**Proteome of alveolar macrophages from healthy non-smoking human donors [1-216 of 6710]**

Alveolar macrophages are the resident immune cells of the lung's air spaces, where they clear inhaled particles and recycle surfactant. These cells came from healthy non-smokers. They served as a reference group in a study of how energy metabolism and antioxidant defences, including the transcription factor NRF2 and its target malic enzyme 1, are altered in macrophages from people with chronic obstructive pulmonary disease.

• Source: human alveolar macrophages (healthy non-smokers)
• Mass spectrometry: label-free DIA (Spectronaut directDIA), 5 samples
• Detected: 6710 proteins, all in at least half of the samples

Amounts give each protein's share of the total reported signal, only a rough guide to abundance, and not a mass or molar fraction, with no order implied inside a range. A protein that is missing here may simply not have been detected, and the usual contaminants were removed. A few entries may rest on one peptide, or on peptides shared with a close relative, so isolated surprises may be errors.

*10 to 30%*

| gene | description |
| --- | --- |
| VIM | Vimentin |

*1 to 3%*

| gene | name |
| --- | --- |
| ACTB | Actin, cytoplasmic 1 |
| ALDH2 | Aldehyde dehydrogenase, mitochondrial |
| ANXA2 | Annexin A2 |
| CTSD | Cathepsin D |
| FLNA | Filamin-A |
| H2AC20/H2AC18 | Histone H2A type 2-C |
| H2BC18 | Histone H2B type 2-F |
| H4C1 | Histone H4 |

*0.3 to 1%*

| gene | protein name |
| --- | --- |
| AHNAK | Neuroblast differentiation-associated protein AHNAK |
| ANXA1 | Annexin A1 |
| ANXA5 | Annexin A5 |
| ASAH1 | Acid ceramidase |
| ATP5F1A | ATP synthase F(1) complex subunit alpha, mitochondrial |
| ATP5F1B | ATP synthase F(1) complex subunit beta, mitochondrial |
| CES1 | Liver carboxylesterase 1 |
| CLTC | Clathrin heavy chain 1 |
| CTSH | Pro-cathepsin H |
| EEF1A1 | Elongation factor 1-alpha 1 |
| GAPDH | Glyceraldehyde-3-phosphate dehydrogenase |
| H1-2 | Histone H1.2 |
| H3C1 | Histone H3.1 |
| HADHA | Trifunctional enzyme subunit alpha, mitochondrial |
| HLA-DRA | HLA class II histocompatibility antigen, DR alpha chain |
| HLA-DRB1 | HLA class II histocompatibility antigen, DRB1 beta chain |
| IARS1 | Isoleucine--tRNA ligase, cytoplasmic |
| LCP1 | Plastin-2 |
| LMNA | Prelamin-A/C |
| LTA4H | Leukotriene A-4 hydrolase |
| MRC1 | Macrophage mannose receptor 1 |
| MYH9 | Myosin-9 |
| NAPSA | Napsin-A |
| PKM | Pyruvate kinase PKM |
| PLEC | Plectin |
| SFTPB | Pulmonary surfactant-associated protein B |
| SLC25A5 | ADP/ATP translocase 2 |
| TUBA1B | Tubulin alpha-1B chain |
| TUBB4B | Tubulin beta-4B chain |

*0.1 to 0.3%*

| gene | name |
| --- | --- |
| ACAA2 | 3-ketoacyl-CoA thiolase, mitochondrial |
| ACADVL | Very long-chain specific acyl-CoA dehydrogenase, mitochondrial |
| ACO2 | Aconitate hydratase, mitochondrial |
| ACTBL2 | Beta-actin-like protein 2 |
| ACTG1 | Actin, cytoplasmic 2 |
| ACTN1 | Alpha-actinin-1 |
| ACTN4 | Alpha-actinin-4 |
| ACTR3 | Actin-related protein 3 |
| ALDH1A2 | Retinal dehydrogenase 2 |
| ALOX5 | Polyunsaturated fatty acid 5-lipoxygenase |
| ALOX5AP | Arachidonate 5-lipoxygenase-activating protein |
| ARPC2 | Actin-related protein 2/3 complex subunit 2 |
| ATP6V1A | V-type proton ATPase catalytic subunit A |
| ATP6V1B2 | V-type proton ATPase subunit B, brain isoform |
| CALR | Calreticulin |
| CANX | Calnexin |
| CAP1 | Adenylyl cyclase-associated protein 1 |
| CAPG | Macrophage-capping protein |
| CAT | Catalase |
| CFL1 | Cofilin-1 |
| CORO1C | Coronin-1C |
| CS | Citrate synthase, mitochondrial |
| CTSB | Cathepsin B |
| CYB5R3 | NADH-cytochrome b5 reductase 3 |
| CYP27A1 | Sterol 26-hydroxylase, mitochondrial |
| DECR1 | 2,4-dienoyl-CoA reductase [(3E)-enoyl-CoA-producing], mitochondrial |
| DPYSL2 | Dihydropyrimidinase-related protein 2 |
| DYNC1H1 | Cytoplasmic dynein 1 heavy chain 1 |
| ENO1 | Alpha-enolase |
| ESYT1 | Extended synaptotagmin-1 |
| FABP4 | Fatty acid-binding protein, adipocyte |
| FBP1 | Fructose-1,6-bisphosphatase 1 |
| FLNB | Filamin-B |
| GAA | Lysosomal alpha-glucosidase |
| GANAB | Neutral alpha-glucosidase AB |
| GLUD1 | Glutamate dehydrogenase 1, mitochondrial |
| GPD2 | Glycerol-3-phosphate dehydrogenase, mitochondrial |
| GSN | Gelsolin |
| HADHB | Trifunctional enzyme subunit beta, mitochondrial |
| HK1 | Hexokinase-1 |
| HNRNPA2B1 | Heterogeneous nuclear ribonucleoproteins A2/B1 |
| HSD17B4 | Peroxisomal multifunctional enzyme type 2 |
| HSP90AA1 | Heat shock protein HSP 90-alpha |
| HSP90AB1 | Heat shock protein HSP 90-beta |
| HSP90B1 | Endoplasmin |
| HSPA1A/HSPA1B | Heat shock 70 kDa protein 1A |
| HSPA5 | Endoplasmic reticulum chaperone BiP |
| HSPA8 | Heat shock cognate 71 kDa protein |
| HSPA9 | Stress-70 protein, mitochondrial |
| HSPD1 | 60 kDa heat shock protein, mitochondrial |
| HSPE1 | 10 kDa heat shock protein, mitochondrial |
| IFI30 | Gamma-interferon-inducible lysosomal thiol reductase |
| IQGAP1 | Ras GTPase-activating-like protein IQGAP1 |
| ITGB2 | Integrin beta-2 |
| LACTB | Serine beta-lactamase-like protein LACTB, mitochondrial |
| LGALS1 | Galectin-1 |
| LGALS3 | Galectin-3 |
| LRP1 | Prolow-density lipoprotein receptor-related protein 1 |
| MACROH2A1 | Core histone macro-H2A.1 |
| MDH2 | Malate dehydrogenase, mitochondrial |
| MGST3 | Glutathione S-transferase 3, mitochondrial |
| MSN | Moesin |
| MYOF | Myoferlin |
| NCEH1 | Neutral cholesterol ester hydrolase 1 |
| NPC2 | NPC intracellular cholesterol transporter 2 |
| P4HB | Protein disulfide-isomerase |
| PDIA3 | Protein disulfide-isomerase A3 |
| PFN1 | Profilin-1 |
| PGD | 6-phosphogluconate dehydrogenase, decarboxylating |
| PGK1 | Phosphoglycerate kinase 1 |
| PLS3 | Plastin-3 |
| POR | NADPH--cytochrome P450 reductase |
| PPIA | Peptidyl-prolyl cis-trans isomerase A |
| PPIB | Peptidyl-prolyl cis-trans isomerase B |
| PRDX1 | Peroxiredoxin-1 |
| PRDX3 | Thioredoxin-dependent peroxide reductase, mitochondrial |
| PSAP | Prosaposin |
| RAB11B | Ras-related protein Rab-11B |
| RAB7A | Ras-related protein Rab-7a |
| RDX | Radixin |
| RPN1 | Dolichyl-diphosphooligosaccharide--protein glycosyltransferase subunit 1 |
| RPS27A | Ubiquitin-ribosomal protein eS31 fusion protein |
| RTN4 | Reticulon-4 |
| S100A10 | Protein S100-A10 |
| S100A11 | Protein S100-A11 |
| S100A4 | Protein S100-A4 |
| SAMHD1 | Deoxynucleoside triphosphate triphosphohydrolase SAMHD1 |
| SCP2 | Sterol carrier protein 2 |
| SLC25A24 | Mitochondrial adenyl nucleotide antiporter SLC25A24 |
| SLC25A3 | Solute carrier family 25 member 3 |
| SOD2 | Superoxide dismutase [Mn], mitochondrial |
| SQOR | Sulfide:quinone oxidoreductase, mitochondrial |
| TAGLN2 | Transgelin-2 |
| TCIRG1 | V-type proton ATPase 116 kDa subunit a 3 |
| TFRC | Transferrin receptor protein 1 |
| TGM2 | Protein-glutamine gamma-glutamyltransferase 2 |
| TKT | Transketolase |
| TLN1 | Talin-1 |
| TPM3 | Tropomyosin alpha-3 chain |
| TPM4 | Tropomyosin alpha-4 chain |
| TPP1 | Tripeptidyl-peptidase 1 |
| TUFM | Elongation factor Tu, mitochondrial |
| VAT1 | Synaptic vesicle membrane protein VAT-1 homolog |
| VDAC1 | Non-selective voltage-gated ion channel VDAC1 |
| VDAC2 | Non-selective voltage-gated ion channel VDAC2 |
| YWHAB | 14-3-3 protein beta/alpha |

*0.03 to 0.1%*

| gene | protein name |
| --- | --- |
| ACAT1 | Acetyl-CoA acetyltransferase, mitochondrial |
| ACTR2 | Actin-related protein 2 |
| ALDOA | Fructose-bisphosphate aldolase A |
| APMAP | Adipocyte plasma membrane-associated protein |
| ARL6IP5 | PRA1 family protein 3 |
| ARPC1B | Actin-related protein 2/3 complex subunit 1B |
| ATAD3A | ATPase family AAA domain-containing protein 3A |
| ATP2A2 | Sarcoplasmic/endoplasmic reticulum calcium ATPase 2 |
| ATP5F1C | ATP synthase F(1) complex subunit gamma, mitochondrial |
| ATP6V0D1 | V-type proton ATPase subunit d 1 |
| ATP6V1D | V-type proton ATPase subunit D |
| BCAP31 | B-cell receptor-associated protein 31 |
| CAPZB | F-actin-capping protein subunit beta |
| CD74 | HLA class II histocompatibility antigen gamma chain |
| CFL2 | Cofilin-2 |
| COLGALT1 | Procollagen galactosyltransferase 1 |
| COMT | Catechol O-methyltransferase |
| COTL1 | Coactosin-like protein |
| CTSC | Dipeptidyl peptidase 1 |
| CYCS | Cytochrome c |
| DDOST | Dolichyl-diphosphooligosaccharide--protein glycosyltransferase 48 kDa subunit |
| ECH1 | Delta(3,5)-Delta(2,4)-dienoyl-CoA isomerase, mitochondrial |
| EEA1 | Early endosome antigen 1 |
| EEF2 | Elongation factor 2 |
| ERAP1 | Endoplasmic reticulum aminopeptidase 1 |
| G6PD | Glucose-6-phosphate 1-dehydrogenase |
| GPD1 | Glycerol-3-phosphate dehydrogenase [NAD(+)], cytoplasmic |
| GPNMB | Transmembrane glycoprotein NMB |
| GRN | Progranulin |
| GSTK1 | Glutathione S-transferase kappa 1 |
| H1-4 | Histone H1.4 |
| H1-5 | Histone H1.5 |
| HBA1 | Hemoglobin subunit alpha |
| HBB | Hemoglobin subunit beta |
| HEXB | Beta-hexosaminidase subunit beta |
| HNRNPK | Heterogeneous nuclear ribonucleoprotein K |
| HNRNPM | Heterogeneous nuclear ribonucleoprotein M |
| HNRNPU | Heterogeneous nuclear ribonucleoprotein U |
| HSD17B11 | Estradiol 17-beta-dehydrogenase 11 |
| HSPB1 | Heat shock protein beta-1 |
| IMMT | MICOS complex subunit MIC60 |
| KRT19 | Keratin, type I cytoskeletal 19 |
| LAMP1 | Lysosome-associated membrane glycoprotein 1 |
| LYZ | Lysozyme C |
| MNDA | Myeloid cell nuclear differentiation antigen |
| MT-CO2 | Cytochrome c oxidase subunit 2 |
| MVP | Major vault protein |
| NNT | NAD(P) transhydrogenase, mitochondrial |
| OGDH | 2-oxoglutarate dehydrogenase complex component E1 |
| PCK2 | Phosphoenolpyruvate carboxykinase [GTP], mitochondrial |
| PDCD6IP | Programmed cell death 6-interacting protein |
| PDIA4 | Protein disulfide-isomerase A4 |
| PHB1 | Prohibitin 1 |
| PHB2 | Prohibitin-2 |
| PRDX5 | Peroxiredoxin-5, mitochondrial |
| PRKDC | DNA-dependent protein kinase catalytic subunit |
| RAB1A | Ras-related protein Rab-1A |
| RAP1B | Ras-related protein Rap-1b |
| RPL4 | Large ribosomal subunit protein uL4 |
| RPN2 | Dolichyl-diphosphooligosaccharide--protein glycosyltransferase subunit 2 |
| RPS3 | Small ribosomal subunit protein uS3 |
| RRBP1 | Ribosome-binding protein 1 |
| SDHA | Succinate dehydrogenase [ubiquinone] flavoprotein subunit, mitochondrial |
| SELENBP1 | Methanethiol oxidase |
| TBXAS1 | Thromboxane-A synthase |
| TF | Serotransferrin |
| TPI1 | Triosephosphate isomerase |
| TSPO | Translocator protein |
| TUBB | Tubulin beta chain |
| VAPA | Vesicle-associated membrane protein-associated protein A |
| VCP | Transitional endoplasmic reticulum ATPase |
| WDR1 | WD repeat-containing protein 1 |

Macrophage proteins are prominent, including the mannose receptor MRC1, HLA-DR class II chains, plastin-2 and lysosomal cathepsins D and H. Surfactant protein B and napsin A also rank highly, consistent with these cells taking up and processing surfactant in the alveolus. Liver carboxylesterase 1 and aldehyde dehydrogenase 2 are abundant, in keeping with the detoxifying role of lung macrophages.